**Pqbp1 Polyglutamine-binding protein 1 in Mus musculus**

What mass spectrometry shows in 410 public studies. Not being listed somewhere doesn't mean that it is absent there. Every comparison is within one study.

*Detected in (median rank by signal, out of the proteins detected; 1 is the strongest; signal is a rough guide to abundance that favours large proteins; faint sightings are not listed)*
- intestinal crypts — rank 340 of 4100 (1 study)
- CGR8 cells — rank 450 of 6000 (1 study)
- orthotopic ovarian tumor — rank 280 of 930 (1 study)
- pancreatic epithelial cells — rank 690 of 5400 (1 study)
- BMA3.1A7 cells — rank 730 of 5500 (1 study)
- pluripotent stem cells — rank 860 of 7000 (1 study)
- J774A.1 cells — rank 890 of 5900 (1 study)
- muscle stem cells — rank 910 of 5900 (2 studies, 680 to 1100)
- MEF cells — rank 1000 of 5100 (1 study)
- tenocytes — rank 1100 of 6200 (1 study)
- pancreatic cancer cells — rank 1200 of 7100 (1 study)
- intestine — rank 1300 of 7800 (2 studies, 920 to 1700)
- naive CD8+ T cells — rank 1000 of 4700 (2 studies, 760 to 1300)
- immortalized bone marrow-derived macrophages — rank 950 of 3900 (4 studies, 740 to 2200)
- thymus — rank 1300 of 7800 (3 studies, 1300 to 2300)
- marginal zone B cells — rank 1100 of 4900 (1 study)
- splenic marginal zone B cells — rank 1100 of 4900 (1 study)
- spleen B cells — rank 1200 of 5900 (2 studies)
- T cells — rank 1200 of 6100 (3 studies, 1200 to 2200)
- bone marrow inflammatory monocytes — rank 1300 of 6700 (1 study)
- mIMCD-3 cells — rank 1100 of 5100 (2 studies, 550 to 1700)
- mast cells — rank 1300 of 6600 (1 study)
- Pfa1 cells — rank 1000 of 4100 (1 study)
- leukemia stem cells — rank 1300 of 6100 (2 studies, 1100 to 1400)
- CD8+ T cells — rank 1300 of 6500 (14 studies, middle half 1100 to 1700)
- hepatoma cells — rank 1600 of 8600 (1 study)
- bone marrow pro/pre-B cells — rank 1200 of 4200 (1 study)
- cancer-associated fibroblasts — rank 1400 of 5500 (1 study)
- CD4+ T cells — rank 1500 of 6600 (8 studies, middle half 1100 to 1900)
- spinal cord stem cell cultures — rank 1700 of 7700 (1 study)
- pancreatic cancer organoids — rank 1400 of 5100 (1 study)
- embryonic cerebral cortex — rank 1500 of 6200 (2 studies, 1400 to 1700)
- microglia — rank 1500 of 6300 (7 studies, 690 to 3100)
- LSK hematopoietic stem and progenitor cells — rank 780 of 1500 (1 study)
- mammary tumor cells — rank 1000 of 2800 (2 studies, 730 to 1400)
- blastocyst — rank 1400 of 4400 (3 studies, 660 to 2400)
- retinal progenitor cells — rank 1400 of 4700 (1 study)
- natural killer cells — rank 1400 of 4600 (2 studies, 1200 to 1600)
- small cell lung cancer cells — rank 1600 of 5700 (1 study)
- cardiac outflow tract — rank 1600 of 6200 (1 study)
- pre-B cells — rank 1100 of 3000 (2 studies, 780 to 1500)
- AML12 cells — rank 1600 of 5600 (2 studies, 1200 to 1900)
- fetal liver HSPCs — rank 1300 of 3800 (1 study)
- Neuro-2a cells — rank 1800 of 6900 (3 studies, 1200 to 2500)
- retina — rank 1500 of 4800 (7 studies, 480 to 3200)
- type II pneumocytes — rank 860 of 1600 (1 study)
- spleen T cells — rank 1200 of 3300 (1 study)
- renal proximal tubule cells — rank 970 of 2000 (1 study)
- Ba/F3 cells — rank 1500 of 4900 (3 studies, 1400 to 2300)
- kidney glomerulus — rank 2000 of 8800 (1 study)
- femur — rank 1700 of 6200 (1 study)
- splenic CD4+ T cells — rank 910 of 1700 (1 study)
- embryonic fibroblasts — rank 1800 of 6400 (20 studies, middle half 1500 to 2200)
- astrocytes — rank 1800 of 6200 (1 study)
- ovary — rank 1900 of 6900 (2 studies, 640 to 3100)
- spinal cord neural stem cells — rank 1700 of 5400 (1 study)
- KPK cells — rank 1400 of 3700 (1 study)
- lymph node T cells — rank 1900 of 7000 (1 study)
- Paneth cells — rank 1600 of 4600 (1 study)
- neuroblastoma tumor — rank 2100 of 8200 (2 studies, 1500 to 2700)
- posterior presomitic mesoderm — rank 2000 of 7400 (1 study)
- neural retina — rank 1800 of 6200 (2 studies, 1500 to 2200)
- Th17 cells — rank 1600 of 4600 (2 studies, 1300 to 1900)
- ML-1 cells — rank 2000 of 7000 (1 study)
- aorta — rank 1700 of 4800 (1 study)
- B cells — rank 2000 of 6800 (2 studies, 1100 to 2900)
- BV-2 cells — rank 1900 of 6200 (3 studies, 1700 to 2200)
- glomerulus — rank 1900 of 6200 (4 studies, 980 to 3200)
- somites — rank 2100 of 7500 (1 study)
- morula — rank 1600 of 4300 (2 studies, 1000 to 2200)
- spleen — rank 2000 of 6600 (11 studies, middle half 1600 to 2200)
- pelvis — rank 1900 of 6100 (1 study)
- KP-1 cells — rank 1500 of 3600 (1 study)
- forebrain excitatory neurons — rank 1700 of 4700 (1 study)
- Paneth cells (Mus musculus with Salmonella enterica) — rank 1700 of 4600 (1 study)
- cortical neurons — rank 2000 of 6000 (5 studies, 660 to 3000)
- cytotoxic T cells — rank 2100 of 6600 (5 studies, 1800 to 3200)
- forearm bone — rank 2000 of 6400 (1 study)
- cerebellum — rank 2000 of 6000 (7 studies, 1300 to 2500)
- anterior presomitic mesoderm — rank 2300 of 7500 (1 study)
- Th2 cells — rank 2200 of 7200 (2 studies, 1500 to 2900)
- naive CD4+ T cells — rank 1600 of 3800 (3 studies, 1600 to 1700)
- preCFU-E bone marrow progenitors — rank 1800 of 4400 (1 study)
- RAW264.7 cells — rank 1900 of 5300 (3 studies, 890 to 2000)
- lung tumor-derived cells — rank 1100 of 1800 (1 study)
- bone marrow monocytes — rank 1700 of 4100 (1 study)
- AML cells — rank 2000 of 5600 (1 study)
- neocortex — rank 2000 of 5100 (1 study)
- embryonic stem cells — rank 1900 of 5000 (23 studies, middle half 1200 to 2500)
- Hoxb8-FL cells — rank 1400 of 2600 (1 study)
- colon epithelium (Mus musculus with Citrobacter rodentium) — rank 2200 of 6300 (1 study)
- skin fibroblasts — rank 2000 of 5400 (1 study)
- NIH-3T3 cells — rank 2000 of 5300 (6 studies, 870 to 2900)
- jejunum — rank 2300 of 6700 (2 studies, 2200 to 2400)
- colon epithelial cells — rank 2300 of 6800 (3 studies, 2200 to 2900)
- induced regulatory T cells — rank 1700 of 3800 (1 study)
- GT1-7 cells — rank 1700 of 3700 (1 study)
- cardiac endothelial cells — rank 1300 of 2100 (1 study)
- lung tumor — rank 1900 of 4400 (1 study)
- preMegE bone marrow progenitors — rank 1900 of 4200 (1 study)
- alveolar type 2 cells — rank 1800 of 3700 (1 study)
- late 2-cell embryo — rank 2100 of 5200 (2 studies, 2000 to 2200)
- Pfa1 embryonic fibroblasts — rank 1300 of 1900 (1 study)
- macrophages — rank 2200 of 5500 (2 studies, 2100 to 2200)
- cortical neurons (Mus musculus with West Nile virus) — rank 2100 of 4800 (1 study)
- olfactory bulb — rank 2100 of 5200 (2 studies, 2100 to 2200)
- neural stem cells — rank 1900 of 4000 (3 studies, 1200 to 2500)
- MII oocytes — rank 2200 of 5200 (2 studies, 1500 to 2800)
- hematopoietic progenitor cells — rank 2400 of 6600 (1 study)
- bone marrow-derived macrophages — rank 2400 of 6200 (7 studies, 950 to 3900)
- intestinal organoids — rank 2200 of 5300 (2 studies, 1500 to 3000)
- lung adenocarcinoma cells — rank 2300 of 5500 (1 study)
- kidney medullary cells — rank 2000 of 4200 (1 study)
- bone marrow — rank 2700 of 7600 (2 studies, 1900 to 3600)
- NCU10K cells — rank 1900 of 3600 (1 study)
- frontal cortex — rank 2300 of 5400 (2 studies, 2000 to 2500)
- skeletal muscle — rank 2500 of 6500 (3 studies, 1600 to 5000)
- cortical cultures — rank 1600 of 2700 (2 studies, 310 to 2900)
- IMG microglial cells — rank 2800 of 7700 (2 studies, 1800 to 3800)
- blood progenitor cells — rank 2900 of 8300 (1 study)
- spermatogonia — rank 2500 of 5900 (2 studies, 2400 to 2500)
- activated B cells — rank 2800 of 7800 (2 studies, 1200 to 4400)
- cultured microglia — rank 2700 of 7000 (1 study)
- lung — rank 2500 of 6300 (13 studies, middle half 1900 to 3000)
- activated T cells — rank 1500 of 2300 (1 study)
- intestinal epithelial cells — rank 2700 of 7300 (1 study)
- lineage-negative bone marrow cells — rank 2100 of 4000 (1 study)
- peritoneal exudate cells — rank 2300 of 4700 (1 study)
- spermatocytes — rank 2700 of 7000 (1 study)
- large intestine — rank 2800 of 7300 (1 study)
- Hepa 1-6 cells — rank 2600 of 6100 (2 studies, 1700 to 3400)
- activated CD4+ T cells — rank 2200 of 4600 (2 studies, 1900 to 2600)
- pancreatic islets — rank 3000 of 8400 (3 studies, 3000 to 3800)
- pancreas — rank 2900 of 7400 (2 studies, 2600 to 3200)
- stomach — rank 2900 of 7700 (3 studies, 1700 to 3800)
- nucleus accumbens — rank 2500 of 5400 (1 study)
- colon — rank 3100 of 8200 (4 studies, 2900 to 4200)
- 3T3-L1 adipocytes — rank 1900 of 3000 (1 study)
- primary myoblasts — rank 2400 of 5000 (2 studies, 2300 to 2600)
- inhibitory forebrain neurons — rank 2100 of 3800 (1 study)
- fibroblasts — rank 2700 of 6400 (2 studies, 2000 to 3500)
- granulosa cells — rank 2000 of 3200 (1 study)
- testis — rank 3200 of 8400 (3 studies, 2300 to 3200)
- lung fibroblasts — rank 2900 of 7100 (1 study)
- hepatocytes — rank 2800 of 6600 (3 studies, 1100 to 4400)
- peritoneal macrophages — rank 2900 of 6800 (1 study)
- brain endothelial cells — rank 2600 of 5500 (3 studies, 1900 to 3300)
- kidney — rank 2900 of 6800 (7 studies, 1200 to 5400)
- heart — rank 2600 of 5400 (6 studies, 1500 to 3000)
- C2C12 myotubes — rank 2600 of 5400 (2 studies, 2500 to 2800)
- bone marrow neutrophils — rank 2300 of 4100 (2 studies, 2000 to 2600)
- small intestine epithelium — rank 2300 of 4200 (2 studies, 2200 to 2500)
- γδT17 cells — rank 2800 of 6100 (1 study)
- C2C12 cells — rank 2800 of 6100 (2 studies, 760 to 4900)
- hippocampus — rank 2700 of 5800 (14 studies, middle half 2300 to 3000)
- Hoxb8 progenitor cells — rank 2500 of 4800 (1 study)
- adipose tissue — rank 2900 of 6500 (1 study)
- gonadal adipose tissue — rank 2900 of 6400 (1 study)
- dentate gyrus granule cell layer — rank 2300 of 3700 (1 study)
- brain — rank 3100 of 6800 (18 studies, middle half 2400 to 3800)
- thoracic aorta — rank 3300 of 7900 (1 study)
- B16-F10 cells — rank 3200 of 7400 (1 study)
- embryo head — rank 3300 of 7400 (1 study)
- cerebral cortex — rank 3200 of 6900 (6 studies, 2100 to 5000)
- spinal cord macrophages — rank 3500 of 8400 (1 study)
- gonadal white adipocytes — rank 3300 of 7600 (1 study)
- head — rank 2900 of 5800 (1 study)
- CLU177 cells — rank 2500 of 4100 (1 study)
- embryo — rank 2800 of 5400 (2 studies, 2100 to 3600)
- calvaria — rank 2600 of 4600 (1 study)
- heart left ventricle — rank 2500 of 4000 (2 studies, 1500 to 3400)
- liver — rank 3000 of 5900 (38 studies, middle half 2200 to 3400)
- osteoclasts — rank 2300 of 3400 (1 study)
- paw skin — rank 3300 of 6900 (2 studies, 2900 to 3600)
- blood myeloid cells — rank 3100 of 6000 (1 study)
- cortical GFP-negative cells — rank 2800 of 4700 (1 study)
- subcutaneous white adipose tissue — rank 3400 of 7100 (2 studies, 3000 to 3800)
- glomerular endothelial cells — rank 2600 of 4000 (1 study)
- diaphragm — rank 3200 of 6100 (1 study)
- glomeruli — rank 4100 of 9700 (1 study)
- gastruloids — rank 3000 of 5000 (1 study)
- bEnd.3 cells — rank 3000 of 5300 (2 studies, 2800 to 3300)
- forebrain — rank 3600 of 7600 (1 study)
- late 1-cell embryo — rank 3000 of 5200 (2 studies, 2600 to 3500)
- MutuDC cells — rank 3500 of 6400 (1 study)
- activated splenocytes — rank 3100 of 5000 (1 study)
- liver sinusoidal endothelial cells — rank 3600 of 6500 (1 study)
- E0771 cells — rank 3500 of 6000 (1 study)
- striatum — rank 3700 of 6500 (3 studies, 2800 to 4800)
- podocytes — rank 3900 of 7400 (1 study)
- LM3 cells — rank 3500 of 5800 (1 study)
- peritoneal mast cells — rank 3200 of 4700 (1 study)
- kidney tubules — rank 3700 of 6100 (2 studies, 3700 to 3800)
- prefrontal cortex — rank 3600 of 5700 (2 studies, 3400 to 3900)
- sciatic nerve — rank 4100 of 7000 (3 studies, 3200 to 4900)
- dorsal root ganglion — rank 4500 of 8800 (2 studies, 4300 to 4800)
- immortalized macrophages — rank 3400 of 4900 (1 study)
- LLC cells — rank 3700 of 5500 (1 study)
- hypothalamus — rank 4300 of 7100 (3 studies, 3000 to 4500)
- splenic red pulp macrophages — rank 4200 of 6400 (1 study)
- thalamus — rank 5200 of 8800 (1 study)
- primary neurons — rank 5700 of 9200 (1 study)
- MIN6 cells — rank 5700 of 8300 (1 study)

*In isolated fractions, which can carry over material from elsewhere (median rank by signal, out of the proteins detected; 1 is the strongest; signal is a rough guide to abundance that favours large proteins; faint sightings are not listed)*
- pluripotent stem cells, chromatin — rank 450 of 5600 (1 study)
- brain, peptide fraction (molecular weight cut-off filtrate) — rank 170 of 680 (1 study)
- embryonic stem cells, chromatin — rank 350 of 2900 (3 studies, 330 to 360)
- embryonic stem cells, nucleus — rank 750 of 6700 (1 study)
- iKras PDAC cells, OOPS organic phase — rank 480 of 2600 (1 study)
- leptotene/zygotene spermatocytes, chromatin — rank 470 of 1700 (1 study)
- forebrain excitatory neurons, nucleus — rank 570 of 2100 (1 study)
- cancer-associated fibroblasts, culture medium — rank 750 of 3400 (1 study)
- brain, nucleus — rank 840 of 3100 (1 study)
- brain, pericentric heterochromatin — rank 840 of 2800 (1 study)
- bone marrow neutrophils, neutrophil extracellular traps — rank 1200 of 4600 (1 study)
- bone marrow, cytoplasm — rank 1500 of 7300 (1 study)
- early differentiated embryonic stem cells, chromatin — rank 1200 of 4200 (1 study)
- brain microvessels, microvascular fragments — rank 1800 of 9100 (1 study)
- bone marrow, membranes — rank 2200 of 8500 (1 study)

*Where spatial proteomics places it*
- nucleus, non-chromatin — E14TG2a cells

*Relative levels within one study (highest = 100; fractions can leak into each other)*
- morula 100, blastocyst 63, 8-cell embryo 58, 4-cell embryo 50, down to MII oocytes 21
- microglia 100, BV-2 cells 18, cultured microglia 9
- liver 100, kidney 67, brain 66, heart 47, down to stomach 28

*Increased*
- 50 uM H2O2 for 6 h vs untreated [mouse 661W photoreceptor-derived cells]: 1.6× (n=3)
- 50 uM H2O2 for 12 h vs untreated [mouse 661W photoreceptor-derived cells]: 1.7× (n=3)
- blastocyst vs full-grown oocyte [blastocysts from C57BL/6J female x PWK/PhJ male mice, cultured in vitro from 8-cell embryos vs full-grown oocytes of C57BL/6J female mice]: quantified only in Blastocyst (n=2)
- wild-type Citrobacter rodentium infection vs uninfected [intestinal epithelial cells isolated from the colon of mice]: 2× (n=2)
- tirapazamine-resistant subline (kept in 5 µM tirapazamine) vs parental line [mouse MH22a hepatoma cells]: 1.5× (n=3)
- morula vs 8-cell embryo [mouse oocytes and preimplantation embryos]: 1.7× (n=3)

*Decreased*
- CD3/CD28 activation for 24 h vs non-stimulated, empty vector [primary CD4+ T cells from mice transduced with an empty vector]: 1.6× (n=4)
- CD3/CD28 activation for 48 h vs non-stimulated, empty vector [primary CD4+ T cells from mice transduced with an empty vector]: 1.8× (n=4)
- NMDA-induced chemical LTD vs untreated [primary cortical neurons cultured from E16.5 C57BL/6 mouse embryos]: 1.7× (n=4)
- day 4 neutrophils vs day 0 progenitors, control cells [neutrophils differentiated from mouse Hoxb8 cells for 4 days vs mouse Hoxb8 cell-derived progenitors, before differentiation]: 1.6× (n=3)
- valinomycin vs vehicle [mouse NIH-3T3 fibroblasts]: 1.8× (n=3)
- postnatal day 15 vs day 10 [oocytes isolated from mouse ovaries]: 3.4× (n=6)
- postnatal day 21 vs day 15 [oocytes isolated from mouse ovaries]: quantified only in P15 (n=6)
- beta-cell Vps41 knockout vs floxed control [pancreatic islets of female mice]: 1.9× (n=3)
- zygotene vs leptotene spermatocytes [sorted male germ cells from mouse testis]: 1.5× (n=3)

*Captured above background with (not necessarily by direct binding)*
- EU-labelled vs no-EU control, 2 h of NANOG degradation [EU-RNA click-chemistry pull-downs from mouse embryonic stem cells]: quantified only in EU 2 h (n=3)
- EU-labelled vs no-EU control, 6 h of NANOG degradation [EU-RNA click-chemistry pull-downs from mouse embryonic stem cells]: quantified only in EU 6 h (n=3)
- KLF5 antibody pull-down vs IgG control [anti-KLF5 and control IgG immunoprecipitations from mouse trophoblast stem cells]: quantified only in TSC KLF5 (n=3)

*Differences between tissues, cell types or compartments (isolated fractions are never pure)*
- isolated brain endothelial cells vs full brain tissue [Mus musculus]: 2.4× higher (n=4)
- nuclear extract vs cytosolic fraction [fractions of E14 mouse embryonic stem cells]: 3× higher (n=2)
- podocytes vs endothelial cells [Mus musculus]: 2.2× lower (n=5)

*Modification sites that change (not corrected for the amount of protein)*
- S245 phosphorylation (Q91VJ5): etoposide (0.5 µM, 4 h) vs untreated [mouse embryonic stem cells grown in SILAC medium]: 2× lower (n=2)